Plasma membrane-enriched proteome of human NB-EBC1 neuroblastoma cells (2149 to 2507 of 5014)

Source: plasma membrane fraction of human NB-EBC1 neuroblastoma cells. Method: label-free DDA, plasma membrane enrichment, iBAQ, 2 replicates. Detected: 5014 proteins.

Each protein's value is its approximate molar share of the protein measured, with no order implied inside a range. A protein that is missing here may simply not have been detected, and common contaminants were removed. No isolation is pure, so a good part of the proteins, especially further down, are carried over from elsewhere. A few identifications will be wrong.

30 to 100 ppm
AKAP11 | known location: cytoplasm and cytoskeleton
BCAM | known location: cell membrane
CUL3 | known location: nucleus and Golgi
CUL5 | known location: nucleus
DAP3 | known location: mitochondrion
IQGAP3
LCP1 | known location: cytoplasm and cytoskeleton
MYG1 | known location: nucleus and nucleoplasm
NAGLU | known location: lysosome
NRBP1 | known location: cytoplasm and cell cortex
PDHA1 | known location: mitochondrion
PEDS1 | known location: endoplasmic reticulum
PLPP3 | known location: cell membrane and basolateral cell membrane
PPP2R2A
PTDSS1 | known location: endoplasmic reticulum
SLC26A2 | known location: cell membrane and apical cell membrane
ST3GAL4 | known location: Golgi and secreted
SYVN1 | known location: endoplasmic reticulum
TPGS1 | known location: cytoplasm and cytoskeleton
UBTF | known location: nucleus and nucleolus
VPS26C | known location: endosome
ZNHIT6

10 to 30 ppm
AAAS | known location: nucleus and nuclear pore complex
AARSD1 | known location: cytoplasm
ABCC5 | known location: basolateral cell membrane and Golgi
ACBD3 | known location: Golgi and mitochondrion
ADCY3 | known location: cell membrane and cytoplasm
ADCY9 | known location: cell membrane
ADCYAP1R1 | known location: cell membrane
AKR1B1 | known location: cytoplasm
ALDH9A1 | known location: cytoplasm and cytosol
ANKIB1
ANXA4 | known location: zymogen granule membrane
ARHGEF2 | known location: cytoplasm and cytoskeleton
ARL6 | known location: cell projection and cilium membrane
ARSB | known location: lysosome and cell surface
AVL9 | known location: recycling endosome and membrane
B3GALNT1 | known location: Golgi
B3GLCT | known location: endoplasmic reticulum
B3GNT7 | known location: Golgi
B4GALT4 | known location: Golgi and secreted
BAG6 | known location: cytoplasm and cytosol
BID | known location: cytoplasm and mitochondrion
BMERB1
C1GALT1 | known location: membrane
C2CD2 | known location: membrane
C6orf89 | known location: Golgi and midbody
CALCOCO1 | known location: cytoplasm and nucleus
CAPN2 | known location: cytoplasm and cell membrane
CAPRIN1 | known location: cytoplasm and cytoplasmic ribonucleoprotein granule
CCDC22 | known location: endosome and cytoplasm
CCDC50 | known location: cytoplasm
CDC42EP4 | known location: endomembrane system and cytoplasm
CDC5L | known location: nucleus and cytoplasm
CDK2AP1 | known location: nucleus and chromosome
CDK4 | known location: cytoplasm and nucleus
CFAP20 | known location: nucleus and cytoplasm
CHD4 | known location: nucleus and cytoplasm
CHID1 | known location: secreted and lysosome
CHPF | known location: Golgi and cytoplasm
CIP2A | known location: cytoplasm and chromosome
CKS1B
CLASP1 | known location: cytoplasm and cytoskeleton
CLCN3 | known location: early endosome membrane and late endosome membrane
CLCN4 | known location: early endosome membrane and late endosome membrane
CLN6 | known location: endoplasmic reticulum
CLN8 | known location: endoplasmic reticulum
CLPTM1 | known location: membrane
COG2 | known location: Golgi
COPS3 | known location: cytoplasm and nucleus
COPS6 | known location: nucleus and cytoplasm
CPSF6 | known location: nucleus and nucleoplasm
CRB2 | known location: apical cell membrane and cytoplasm
CTDSP1 | known location: nucleus
CYBRD1 | known location: cell membrane and apical cell membrane
CYFIP2 | known location: cytoplasm and nucleus
CYP7B1 | known location: endoplasmic reticulum and microsome membrane
DAAM1 | known location: cytoplasm and cytoskeleton
DCTN1 | known location: cytoplasm and cytoskeleton
DCTPP1 | known location: mitochondrion and nucleus
DDT/DDTL | known location: cytoplasm
DGKE | known location: membrane and cytoplasm
DHRS1 | known location: endoplasmic reticulum
DHRS7B | known location: endoplasmic reticulum
DHX15 | known location: nucleus and nucleolus
DKC1 | known location: nucleus and nucleolus
DLD | known location: mitochondrion and nucleus
DMAC1 | known location: mitochondrion
DNAJC16 | known location: endoplasmic reticulum
DNAJC7 | known location: cytoplasm and nucleus
DNAJC9 | known location: nucleus and cytoplasm
DNM2 | known location: cytoplasm and cytoskeleton
DPP6 | known location: cell membrane
DPY19L1 | known location: endoplasmic reticulum
DPY30 | known location: nucleus and Golgi
DRAM2 | known location: lysosome and photoreceptor inner segment
ECHS1 | known location: mitochondrion
EEF1E1 | known location: cytoplasm and cytosol
EFCAB14
EFNB2 | known location: cell membrane and cell junction
EFNB3 | known location: membrane
EIF2A
EIF2S2 | known location: cytoplasm and cytosol
EIF3B | known location: cytoplasm and stress granule
EIF3L | known location: cytoplasm
EIF4G2
ELAVL3
ELMOD2
ELOVL6 | known location: endoplasmic reticulum
EMB | known location: cell membrane and synapse
EML4 | known location: cytoplasm and cytoskeleton
ENAH | known location: cytoplasm and cytoskeleton
EPHB3 | known location: cell membrane and cell projection
ERMP1 | known location: endoplasmic reticulum
ESYT2 | known location: cell membrane and endoplasmic reticulum
EXOC2 | known location: midbody and midbody ring
EXOC3 | known location: cytoplasm and perinuclear region
EXOC8 | known location: cytoplasm and perinuclear region
FAM177A1
FAM234B | known location: membrane and Golgi
FAM3A | known location: secreted
FLAD1 | known location: mitochondrion and cytoplasm
FLII | known location: nucleus and cytoplasm
FLNB | known location: cytoplasm and cell cortex
FMNL3 | known location: cytoplasm and cell membrane
FTSJ3 | known location: nucleus and nucleolus
FUT8 | known location: Golgi
G3BP1 | known location: cytoplasm and cytosol
GABRG2 | known location: postsynaptic cell membrane and cell membrane
GJC1 | known location: cell membrane and cell junction
GLB1L2 | known location: secreted
GLOD4 | known location: mitochondrion
GMEB2 | known location: nucleus and cytoplasm
GOLGA5 | known location: Golgi
GOLGB1 | known location: Golgi
GPHN | known location: postsynaptic cell membrane and cell membrane
GPN3
GPR107 | known location: cell membrane and Golgi
GPS1 | known location: cytoplasm and nucleus
GRK6 | known location: membrane
GRN | known location: secreted and lysosome
GSTM2 | known location: cytoplasm
GTF3C3 | known location: nucleus
GTPBP4 | known location: nucleus and nucleolus
GULP1 | known location: cytoplasm
HARS1 | known location: cytoplasm
HAX1 | known location: mitochondrion and endoplasmic reticulum
HDAC2 | known location: nucleus and cytoplasm
HDLBP | known location: cytoplasm and nucleus
HIGD1A | known location: mitochondrion
HMGB3 | known location: nucleus and chromosome
HNRNPLL
HPSE | known location: lysosome and secreted
HS6ST2 | known location: membrane
HSPA14 | known location: cytoplasm and cytosol
HUWE1 | known location: cytoplasm and nucleus
HVCN1 | known location: cell membrane and apical cell membrane
IFI30 | known location: secreted and lysosome
IL13RA2 | known location: cell membrane
INA
ITGA9 | known location: membrane
ITPR1 | known location: endoplasmic reticulum and cytoplasmic vesicle
KCNA6 | known location: cell membrane
KHSRP | known location: nucleus and cytoplasm
KIF1A | known location: cytoplasm and cytoskeleton
KLC2 | known location: cytoplasm and cytoskeleton
LAMP5 | known location: cell membrane and cytoplasmic vesicle
LANCL2 | known location: nucleus and cytoplasm
LHFPL2 | known location: membrane
LIMA1 | known location: cytoplasm and cell junction
LLPH | known location: nucleus and nucleolus
LONP1 | known location: mitochondrion
LRCH3 | known location: cytoplasm
LRCH4 | known location: cell membrane
LRRC47
LRRN4 | known location: membrane
LSG1 | known location: cytoplasm and endoplasmic reticulum
LSM4 | known location: nucleus
LZIC
MACF1 | known location: cytoplasm and cytoskeleton
MAN1A2 | known location: Golgi
MARCHF5 | known location: mitochondrion and endoplasmic reticulum
MBD3 | known location: nucleus and chromosome
MED4 | known location: nucleus
MFGE8 | known location: membrane and secreted
MFSD14B/MFSD14CP | known location: membrane
MLLT11 | known location: nucleus and cytoplasm
MON1B
MPP3 | known location: cell membrane and apical cell membrane
MRAS | known location: cell membrane
MREG | known location: apical cell membrane and melanosome membrane
MRPL4 | known location: mitochondrion
MRPL44 | known location: mitochondrion
MRPL46 | known location: mitochondrion
MRPS17 | known location: mitochondrion
MSH2 | known location: nucleus and chromosome
MT-ND1 | known location: mitochondrion
MTCH1 | known location: mitochondrion
MTMR1 | known location: cell membrane and cytoplasm
MYO1D | known location: cytoplasm and perikaryon
NACA | known location: cytoplasm and nucleus
NAGA | known location: lysosome
NAGK
NANS
NAT14 | known location: membrane
NBAS | known location: cytoplasm and endoplasmic reticulum
NDUFAF2 | known location: mitochondrion
NGDN | known location: nucleus and nucleolus
NIFK | known location: nucleus and nucleolus
NIPA1 | known location: cell membrane and early endosome
NIPSNAP1 | known location: mitochondrion
NPTN | known location: cell membrane and postsynaptic density
NSFL1C | known location: nucleus and Golgi
NSUN2 | known location: nucleus and nucleolus
OCIAD2 | known location: endosome and mitochondrion
OPA3 | known location: mitochondrion
P3H4 | known location: endoplasmic reticulum
P4HA1 | known location: endoplasmic reticulum
PAIP2 | known location: cytoplasm
PALM3 | known location: cytoplasm and cell membrane
PARL | known location: mitochondrion and nucleus
PCDH1 | known location: cell junction and cell membrane
PDCL3 | known location: cytoplasm and perinuclear region
PDE10A | known location: cytoplasm and cytosol
PDRG1 | known location: cytoplasm
PDXK | known location: cytoplasm and cytosol
PEPD
PGAP1 | known location: endoplasmic reticulum
PGLS | known location: cytoplasm
PGM1 | known location: cytoplasm
PIGA | known location: endoplasmic reticulum
PIGM | known location: endoplasmic reticulum
PLAA | known location: nucleus and cytoplasm
PLCB3 | known location: cytoplasm and membrane
PLEC | known location: cytoplasm and cytoskeleton
POGLUT3 | known location: endoplasmic reticulum
POLR1C | known location: nucleus and nucleolus
POLR2D | known location: nucleus
POLR2H | known location: nucleus and nucleolus
PPIH | known location: nucleus and cytoplasm
PPM1B | known location: cytoplasm and cytosol
PPP1R12A | known location: cytoplasm and cytoskeleton
PPP1R9A | known location: cytoplasm and cytoskeleton
PRKRA | known location: cytoplasm and perinuclear region
PRMT5 | known location: cytoplasm and nucleus
PTPRK | known location: cell junction and adherens junction
PTRHD1
RAB11FIP1 | known location: recycling endosome and cytoplasmic vesicle
RAB27A | known location: membrane and melanosome
RAF1 | known location: cytoplasm and cell membrane
RBM27 | known location: cytoplasm and nucleus
RBM39 | known location: nucleus
RFC2 | known location: nucleus
RFC5 | known location: nucleus
RFK | known location: cytoplasm
RFT1 | known location: endoplasmic reticulum
RHOT1 | known location: mitochondrion
RIMOC1 | known location: cytoplasm and cytosol
RMDN3 | known location: mitochondrion and cytoplasm
RNASET2 | known location: secreted and lysosome
RSL1D1 | known location: nucleus and nucleolus
RTN3 | known location: endoplasmic reticulum and Golgi
RTN4R | known location: cell membrane and membrane raft
SARM1 | known location: cytoplasm and cell projection
SBF1 | known location: cytoplasm and perinuclear region
SCAP | known location: endoplasmic reticulum and Golgi
SCN3B | known location: cell membrane
SEH1L | known location: chromosome and centromere
SELENOS | known location: endoplasmic reticulum and cytoplasm
SEPTIN8 | known location: cytoplasm and cytoskeleton
SF3A3 | known location: nucleus
SF3B2 | known location: nucleus
SF3B4 | known location: nucleus
SF3B5 | known location: nucleus
SGCE | known location: cell membrane and sarcolemma
SH3BP5L
SKIC8 | known location: nucleus and cytoplasm
SLC15A4 | known location: lysosome and endosome membrane
SLC25A1 | known location: mitochondrion
SLC25A11 | known location: mitochondrion
SLC25A22 | known location: mitochondrion
SLC25A24 | known location: mitochondrion
SLC29A3 | known location: lysosome and late endosome membrane
SLC2A6 | known location: lysosome
SLC35A2 | known location: endoplasmic reticulum and Golgi
SLC35A4 | known location: mitochondrion
SLC38A3 | known location: cell membrane and basolateral cell membrane
SLC41A3 | known location: mitochondrion
SLC8A1 | known location: cell membrane
SMAP
SMIM20 | known location: mitochondrion and secreted
SMIM7 | known location: membrane
SNN | known location: mitochondrion
SNRNP40 | known location: nucleus
SNRPF | known location: cytoplasm and cytosol
SNU13 | known location: nucleus and nucleolus
SNX11 | known location: cell membrane and endosome
SNX12 | known location: membrane
SNX17 | known location: cytoplasm and early endosome
SNX6 | known location: early endosome and early endosome membrane
SORD | known location: mitochondrion and cell projection
SPATS2 | known location: cytoplasm
SPPL2A | known location: late endosome membrane and lysosome
SPPL3 | known location: endoplasmic reticulum and Golgi
SSRP1 | known location: nucleus and nucleolus
STAM2 | known location: cytoplasm and early endosome membrane
STK16 | known location: cytoplasm and perinuclear region
STK4 | known location: cytoplasm and nucleus
STX17 | known location: endoplasmic reticulum and smooth endoplasmic reticulum membrane
SUMO1 | known location: nucleus and cytoplasm
SUPT16H | known location: nucleus and chromosome
SVOP | known location: cytoplasmic vesicle and secretory vesicle
SYAP1 | known location: cytoplasm and perinuclear region
SYMPK | known location: cytoplasm and cytoskeleton
TBCD | known location: cell junction and tight junction
TENM4 | known location: cell membrane and cell projection
TFCP2 | known location: nucleus
TIMM29 | known location: mitochondrion
TIMM44 | known location: mitochondrion
TMCO1 | known location: endoplasmic reticulum and Golgi
TMEM115 | known location: Golgi
TMEM121B
TMEM130 | known location: Golgi
TMEM181 | known location: membrane
TMEM259 | known location: endoplasmic reticulum
TMIGD2 | known location: cell membrane
TNFAIP8 | known location: cytoplasm
TOM1L2
TRAP1 | known location: mitochondrion
TRAPPC2B/TRAPPC2 | known location: nucleus and cytoplasm
TRAPPC6B | known location: Golgi and endoplasmic reticulum
TSPAN33 | known location: cell membrane and cell junction
TUSC2
UBE2C
UBE2J1 | known location: endoplasmic reticulum
UBE2V1 | known location: nucleus
UBL4A | known location: cytoplasm and cytosol
UBLCP1 | known location: nucleus
UGCG | known location: Golgi
USP39 | known location: nucleus
VPS16 | known location: late endosome membrane and lysosome
VPS18 | known location: late endosome membrane and lysosome
VPS26B | known location: cytoplasm and membrane
VPS4A | known location: late endosome membrane and midbody
VPS4B | known location: late endosome membrane
VWA5B2
WASF1 | known location: cytoplasm and cytoskeleton
WDR45B | known location: preautophagosomal structure and lysosome
WDR48 | known location: nucleus and cytoplasm
XKR7 | known location: cell membrane
XPNPEP1 | known location: cytoplasm and cytosol
XPOT | known location: nucleus and cytoplasm
YIF1A | known location: endoplasmic reticulum and Golgi
YME1L1 | known location: mitochondrion
ZDHHC17 | known location: Golgi and cytoplasmic vesicle membrane
ZDHHC20 | known location: Golgi and cell membrane
ZDHHC4 | known location: endoplasmic reticulum and Golgi
ZDHHC6 | known location: endoplasmic reticulum
ZFPL1 | known location: Golgi